Cer 42:2;O3

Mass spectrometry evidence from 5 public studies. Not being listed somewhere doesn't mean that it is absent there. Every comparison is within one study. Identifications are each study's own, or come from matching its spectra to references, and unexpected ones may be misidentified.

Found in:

  blood plasma (Homo sapiens): 1 study
  kidney (Mus musculus): 1 study
  liver (Mus musculus): 1 study
  hippocampus (Rattus norvegicus): 1 study

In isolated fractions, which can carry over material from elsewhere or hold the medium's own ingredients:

  heart, mitochondria (Mus musculus): 1 study

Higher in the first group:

  liver of pregnant mice at gestational day 17; LPS (5 h) vs vehicle: 1.6x (n=7)